# Leu-Leu-Lys

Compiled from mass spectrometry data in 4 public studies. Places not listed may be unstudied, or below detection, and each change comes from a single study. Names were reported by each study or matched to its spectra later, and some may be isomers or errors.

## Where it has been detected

jejunum lumen (Homo sapiens): 1 study
cecal contents (Mus musculus): 1 study
cecal contents (Mus musculus with Eggerthella lenta): 1 study
large intestine contents (Mus musculus): 1 study
large intestine contents (Mus musculus with Eggerthella lenta): 1 study
small intestine contents (Mus musculus): 1 study
small intestine contents (Mus musculus with Eggerthella lenta): 1 study
heart (Mus musculus): 1 study
liver (Mus musculus): 1 study
small intestine lumen (microbial community with Homo sapiens): 1 study
stool (microbial community with Homo sapiens): 1 study